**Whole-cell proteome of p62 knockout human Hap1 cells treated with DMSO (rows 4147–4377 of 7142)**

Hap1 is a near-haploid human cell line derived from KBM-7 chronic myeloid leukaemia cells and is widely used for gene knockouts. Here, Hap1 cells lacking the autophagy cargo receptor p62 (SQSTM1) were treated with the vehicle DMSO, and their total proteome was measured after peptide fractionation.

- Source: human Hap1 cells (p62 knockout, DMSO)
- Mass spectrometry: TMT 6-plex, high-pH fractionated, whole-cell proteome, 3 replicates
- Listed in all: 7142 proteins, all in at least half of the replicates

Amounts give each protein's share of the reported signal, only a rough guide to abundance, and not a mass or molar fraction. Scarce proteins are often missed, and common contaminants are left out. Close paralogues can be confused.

- MRPS15 – Small ribosomal subunit protein uS15m	45 ppm
- CEP43 – Centrosomal protein 43	45 ppm
- UBA52 – Ubiquitin-ribosomal protein eL40 fusion protein	45 ppm
- TOMM5 – Mitochondrial import receptor subunit TOM5 homolog	45 ppm
- RYBP – RING1 and YY1-binding protein	45 ppm
- RNF14 – E3 ubiquitin-protein ligase RNF14	45 ppm
- SPOUT1 – 28S rRNA (uridine-N(3))-methyltransferase	45 ppm
- FOXK1 – Forkhead box protein K1	45 ppm
- ING1 – Inhibitor of growth protein 1	45 ppm
- RARS2 – Probable arginine--tRNA ligase, mitochondrial	45 ppm
- NCDN – Neurochondrin	45 ppm
- EPHB2 – Ephrin type-B receptor 2	45 ppm
- GGCX – Vitamin K-dependent gamma-carboxylase	45 ppm
- ECD – Protein ecdysoneless homolog	45 ppm
- MT1E/MT1M/MT1X/… – Metallothionein-1E	45 ppm
- NR2F6 – Nuclear receptor subfamily 2 group F member 6	45 ppm
- PIGU – GPI-anchor transamidase component PIGU	45 ppm
- HIF1AN – Hypoxia-inducible factor 1-alpha inhibitor	45 ppm
- RANBP9 – Ran-binding protein 9	45 ppm
- RAB3B – Ras-related protein Rab-3B	45 ppm
- C18orf21 – UPF0711 protein C18orf21	45 ppm
- MALSU1 – Mitochondrial assembly of ribosomal large subunit protein 1	45 ppm
- ZNF346 – Zinc finger protein 346	45 ppm
- GPR89A/GPR89B – Golgi pH regulator A	45 ppm
- PTBP3 – Polypyrimidine tract-binding protein 3	45 ppm
- ERLEC1 – Endoplasmic reticulum lectin 1	45 ppm
- GXYLT1 – Glucoside xylosyltransferase 1	45 ppm
- PFKFB3 – 6-phosphofructo-2-kinase/fructose-2,6-bisphosphatase 3	45 ppm
- FBXO7 – F-box only protein 7	45 ppm
- AGPAT3 – 1-acyl-sn-glycerol-3-phosphate acyltransferase gamma	45 ppm
- ALG11 – GDP-Man:Man(3)GlcNAc(2)-PP-Dol alpha-1,2-mannosyltransferase	45 ppm
- LRRC8E – Volume-regulated anion channel subunit LRRC8E	45 ppm
- KRAS – GTPase KRas	45 ppm
- CD47 – Leukocyte surface antigen CD47	45 ppm
- BICD1 – Protein bicaudal D homolog 1	45 ppm
- MAN1A2 – Mannosyl-oligosaccharide 1,2-alpha-mannosidase IB	45 ppm
- ZFAND6 – AN1-type zinc finger protein 6	45 ppm
- GUF1 – Translation factor GUF1, mitochondrial	45 ppm
- LIG4 – DNA ligase 4	45 ppm
- RRAGC/RRAGD – Ras-related GTP-binding protein C	45 ppm
- ELOVL5 – Very long chain fatty acid elongase 5	45 ppm
- SLC25A25 – Mitochondrial adenyl nucleotide antiporter SLC25A25	45 ppm
- PTPRS – Receptor-type tyrosine-protein phosphatase S	44 ppm
- ATE1 – Arginyl-tRNA--protein transferase 1	44 ppm
- SYPL1 – Synaptophysin-like protein 1	44 ppm
- SQOR – Sulfide:quinone oxidoreductase, mitochondrial	44 ppm
- RBFOX2 – RNA binding protein fox-1 homolog 2	44 ppm
- L3MBTL2 – Lethal(3)malignant brain tumor-like protein 2	44 ppm
- RPL36AL – Ribosomal protein eL42-like	44 ppm
- ARPC1A – Actin-related protein 2/3 complex subunit 1A	44 ppm
- TRIM13 – E3 ubiquitin-protein ligase TRIM13	44 ppm
- CTBP1 – C-terminal-binding protein 1	44 ppm
- C1orf174 – UPF0688 protein C1orf174	44 ppm
- TRERF1 – Transcriptional-regulating factor 1	44 ppm
- RPP38 – Ribonuclease P protein subunit p38	44 ppm
- ARL5B – ADP-ribosylation factor-like protein 5B	44 ppm
- PTPRG – Receptor-type tyrosine-protein phosphatase gamma	44 ppm
- SMARCA2 – SWI/SNF-related matrix-associated actin-dependent regulator of chromatin subfamily A member 2	44 ppm
- CELF2 – CUGBP Elav-like family member 2	44 ppm
- MAP2K3 – Dual specificity mitogen-activated protein kinase kinase 3	44 ppm
- PEX10 – Peroxisome biogenesis factor 10	44 ppm
- MRPL20 – Large ribosomal subunit protein bL20m	44 ppm
- ARMC10 – Armadillo repeat-containing protein 10	44 ppm
- KTI12 – Protein KTI12 homolog	44 ppm
- CTDP1 – RNA polymerase II subunit A C-terminal domain phosphatase	44 ppm
- SYNGR2 – Synaptogyrin-2	44 ppm
- WDR4 – tRNA (guanine-N(7)-)-methyltransferase non-catalytic subunit WDR4	44 ppm
- RLIG1 – RNA ligase 1	44 ppm
- STX16 – Syntaxin-16	44 ppm
- ZC3H7B – Zinc finger CCCH domain-containing protein 7B	44 ppm
- UFC1 – Ubiquitin-fold modifier-conjugating enzyme 1	44 ppm
- MRPS35 – Small ribosomal subunit protein mS35	44 ppm
- TBC1D4 – TBC1 domain family member 4	44 ppm
- GORAB – RAB6-interacting golgin	44 ppm
- PLD2 – Phospholipase D2	44 ppm
- INPP5A – Inositol polyphosphate-5-phosphatase A	44 ppm
- CORO1A – Coronin-1A	44 ppm
- PDCL – Phosducin-like protein	44 ppm
- WDR26 – WD repeat-containing protein 26	44 ppm
- HERC4 – Probable E3 ubiquitin-protein ligase HERC4	44 ppm
- CARS2 – Probable cysteine--tRNA ligase, mitochondrial	44 ppm
- SMYD5 – Protein-lysine N-trimethyltransferase SMYD5	44 ppm
- PRKACB – cAMP-dependent protein kinase catalytic subunit beta	44 ppm
- ANKRD54 – Ankyrin repeat domain-containing protein 54	44 ppm
- ARPC5L – Actin-related protein 2/3 complex subunit 5-like protein	44 ppm
- DPP7 – Dipeptidyl peptidase 2	43 ppm
- ERI1 – 3'-5' exoribonuclease 1	43 ppm
- SH3GLB2 – Endophilin-B2	43 ppm
- PAPSS2 – Bifunctional 3'-phosphoadenosine 5'-phosphosulfate synthase 2	43 ppm
- ARPC1B – Actin-related protein 2/3 complex subunit 1B	43 ppm
- CACNA2D1 – Voltage-dependent calcium channel subunit alpha-2/delta-1	43 ppm
- HIKESHI – Protein Hikeshi	43 ppm
- SLC1A3 – Excitatory amino acid transporter 1	43 ppm
- CAND2 – Cullin-associated NEDD8-dissociated protein 2	43 ppm
- COQ8B – Atypical kinase COQ8B, mitochondrial	43 ppm
- VCPIP1 – Deubiquitinating protein VCPIP1	43 ppm
- NUMBL – Numb-like protein	43 ppm
- ABR – Active breakpoint cluster region-related protein	43 ppm
- AGPAT5 – 1-acyl-sn-glycerol-3-phosphate acyltransferase epsilon	43 ppm
- LRRC8B – Volume-regulated anion channel subunit LRRC8B	43 ppm
- ARIH2 – E3 ubiquitin-protein ligase ARIH2	43 ppm
- RANGRF – Ran guanine nucleotide release factor	43 ppm
- ADNP2 – Activity-dependent neuroprotector homeobox protein 2	43 ppm
- TMED1 – Transmembrane emp24 domain-containing protein 1	43 ppm
- FAR2 – Fatty acyl-CoA reductase 2	43 ppm
- PDXK – Pyridoxal kinase	43 ppm
- MTMR6 – Phosphatidylinositol-3,5-bisphosphate 3-phosphatase MTMR6	43 ppm
- KAT8 – Histone acetyltransferase KAT8	43 ppm
- LRRC42 – Leucine-rich repeat-containing protein 42	43 ppm
- KDM2B – Lysine-specific demethylase 2B	43 ppm
- PARD6B – Partitioning defective 6 homolog beta	43 ppm
- CNPY3 – Protein canopy homolog 3	43 ppm
- UQCR10 – Cytochrome b-c1 complex subunit 9	43 ppm
- POLR2D – DNA-directed RNA polymerase II subunit RPB4	43 ppm
- MYH14 – Myosin-14	43 ppm
- TBC1D9 – TBC1 domain family member 9	43 ppm
- TIFA – TRAF-interacting protein with FHA domain-containing protein A	43 ppm
- TRMT2A – tRNA (uracil-5-)-methyltransferase homolog A	43 ppm
- ARFIP2 – Arfaptin-2	43 ppm
- UBE2G2 – Ubiquitin-conjugating enzyme E2 G2	43 ppm
- RRP36 – Ribosomal RNA processing protein 36 homolog	43 ppm
- CDC42EP1 – Cdc42 effector protein 1	43 ppm
- FOXK2 – Forkhead box protein K2	43 ppm
- CTDSP1 – Carboxy-terminal domain RNA polymerase II polypeptide A small phosphatase 1	42 ppm
- TRAPPC9 – Trafficking protein particle complex subunit 9	42 ppm
- TMEM263 – Transmembrane protein 263	42 ppm
- PAPOLG – Poly(A) polymerase gamma	42 ppm
- TMEM106B – Transmembrane protein 106B	42 ppm
- RPF1 – Ribosome production factor 1	42 ppm
- FBXO38 – F-box only protein 38	42 ppm
- LAMTOR2 – Ragulator complex protein LAMTOR2	42 ppm
- IVNS1ABP – Influenza virus NS1A-binding protein	42 ppm
- UBE2H – Ubiquitin-conjugating enzyme E2 H	42 ppm
- SLC35A2 – UDP-galactose translocator	42 ppm
- GPX7 – Glutathione peroxidase 7	42 ppm
- RBPMS – RNA-binding protein with multiple splicing	42 ppm
- MED21 – Mediator of RNA polymerase II transcription subunit 21	42 ppm
- KBTBD6 – Kelch repeat and BTB domain-containing protein 6	42 ppm
- NUDT3 – Diphosphoinositol polyphosphate phosphohydrolase 1	42 ppm
- HAGH – Hydroxyacylglutathione hydrolase, mitochondrial	42 ppm
- TNRC6A – Trinucleotide repeat-containing gene 6A protein	42 ppm
- MRPL21 – Large ribosomal subunit protein bL21m	42 ppm
- UBQLN1 – Ubiquilin-1	42 ppm
- DCAF1 – DDB1- and CUL4-associated factor 1	42 ppm
- SFN – 14-3-3 protein sigma	42 ppm
- GNAI1 – Guanine nucleotide-binding protein G(i) subunit alpha-1	42 ppm
- TRAF2 – TNF receptor-associated factor 2	42 ppm
- G6PC3 – Glucose-6-phosphatase 3	42 ppm
- GPATCH11 – G patch domain-containing protein 11	42 ppm
- CMC1 – COX assembly mitochondrial protein homolog	42 ppm
- TST – Thiosulfate sulfurtransferase	42 ppm
- IFT27 – Intraflagellar transport protein 27 homolog	42 ppm
- MED28 – Mediator of RNA polymerase II transcription subunit 28	42 ppm
- NAT14 – Probable N-acetyltransferase 14	42 ppm
- ARHGEF12 – Rho guanine nucleotide exchange factor 12	42 ppm
- GCDH – Glutaryl-CoA dehydrogenase, mitochondrial	42 ppm
- HARS2 – Histidine--tRNA ligase, mitochondrial	42 ppm
- RAP2B – Ras-related protein Rap-2b	42 ppm
- NDUFAF7 – Protein arginine methyltransferase NDUFAF7, mitochondrial	42 ppm
- C12orf57 – Protein C10	42 ppm
- GEMIN6 – Gem-associated protein 6	41 ppm
- SUV39H1 – Histone-lysine N-methyltransferase SUV39H1	41 ppm
- GTF2H3 – General transcription factor IIH subunit 3	41 ppm
- PSMG3 – Proteasome assembly chaperone 3	41 ppm
- FSTL1 – Follistatin-related protein 1	41 ppm
- ENY2 – Transcription and mRNA export factor ENY2	41 ppm
- ULBP1 – UL16-binding protein 1	41 ppm
- WDR45B – WD repeat domain phosphoinositide-interacting protein 3	41 ppm
- NFRKB – Nuclear factor related to kappa-B-binding protein	41 ppm
- MAP9 – Microtubule-associated protein 9	41 ppm
- TRMT5 – tRNA (guanine(37)-N(1))-methyltransferase	41 ppm
- KLHL5 – Kelch-like protein 5	41 ppm
- PHACTR4 – Phosphatase and actin regulator 4	41 ppm
- MEN1 – Menin	41 ppm
- SYT2 – Synaptotagmin-2	41 ppm
- GRAMD1B – Protein Aster-B	41 ppm
- TRPM7 – Transient receptor potential cation channel subfamily M member 7	41 ppm
- TUT4 – Terminal uridylyltransferase 4	41 ppm
- WDR41 – WD repeat-containing protein 41	41 ppm
- ATP5MJ – ATP synthase F(0) complex subunit j, mitochondrial	41 ppm
- MT-ND5 – NADH-ubiquinone oxidoreductase chain 5	41 ppm
- ZNF644 – Zinc finger protein 644	41 ppm
- RAPGEF6 – Rap guanine nucleotide exchange factor 6	41 ppm
- GRK6 – G protein-coupled receptor kinase 6	41 ppm
- TGFBR1 – TGF-beta receptor type-1	41 ppm
- TP53RK – EKC/KEOPS complex subunit TP53RK	41 ppm
- COMMD1 – COMM domain-containing protein 1	41 ppm
- VPS29 – Vacuolar protein sorting-associated protein 29	41 ppm
- BET1L – BET1-like protein	41 ppm
- METTL2B – tRNA N(3)-cytidine methyltransferase METTL2B	41 ppm
- BORCS7 – BLOC-1-related complex subunit 7	41 ppm
- STX6 – Syntaxin-6	41 ppm
- COA5 – Cytochrome c oxidase assembly factor 5	41 ppm
- MACROD1 – ADP-ribose glycohydrolase MACROD1	41 ppm
- UBE2D2 – Ubiquitin-conjugating enzyme E2 D2	41 ppm
- BET1 – BET1 homolog	41 ppm
- TRIM32 – E3 ubiquitin-protein ligase TRIM32	41 ppm
- PUDP – Pseudouridine-5'-phosphatase	41 ppm
- TRMT61B – tRNA (adenine(58)-N(1))-methyltransferase, mitochondrial	41 ppm
- SLC25A30 – Kidney mitochondrial carrier protein 1	41 ppm
- TRAPPC12 – Trafficking protein particle complex subunit 12	40 ppm
- MND1 – Meiotic nuclear division protein 1 homolog	40 ppm
- SLC6A8 – Sodium- and chloride-dependent creatine transporter 1	40 ppm
- NOB1 – RNA-binding protein NOB1	40 ppm
- C19orf25 – UPF0449 protein C19orf25	40 ppm
- ORC6 – Origin recognition complex subunit 6	40 ppm
- CNOT6 – CCR4-NOT transcription complex subunit 6	40 ppm
- USP22 – Ubiquitin carboxyl-terminal hydrolase 22	40 ppm
- SCAMP2 – Secretory carrier-associated membrane protein 2	40 ppm
- TMEM131L – Transmembrane protein 131-like	40 ppm
- PANX1 – Pannexin-1	40 ppm
- RBMS1/RBMS3 – RNA-binding motif, single-stranded-interacting protein 1	40 ppm
- XPO6 – Exportin-6	40 ppm
- PARP16 – Protein mono-ADP-ribosyltransferase PARP16	40 ppm
- CDK5RAP2 – CDK5 regulatory subunit-associated protein 2	40 ppm
- E2F4 – Transcription factor E2F4	40 ppm
- CD81 – CD81 antigen	40 ppm
- ABRAXAS2 – BRISC complex subunit Abraxas 2	40 ppm
- SMG1 – Serine/threonine-protein kinase SMG1	40 ppm
- CHSY1 – Chondroitin sulfate synthase 1	40 ppm
- DDB2 – DNA damage-binding protein 2	40 ppm
- CYBC1 – Cytochrome b-245 chaperone 1	40 ppm
- ANKRD40 – Ankyrin repeat domain-containing protein 40	40 ppm
- CTSV – Cathepsin L2	40 ppm
- SUMO3 – Small ubiquitin-related modifier 3	40 ppm
- SLC38A2 – Sodium-coupled neutral amino acid symporter 2	40 ppm
- RRP8 – Ribosomal RNA-processing protein 8	40 ppm
- VMA12 – Vacuolar ATPase assembly protein VMA12	40 ppm
- CD9 – CD9 antigen	40 ppm
- MRPS10 – Small ribosomal subunit protein uS10m	40 ppm
- SLC38A10 – Solute carrier family 38 member 10	40 ppm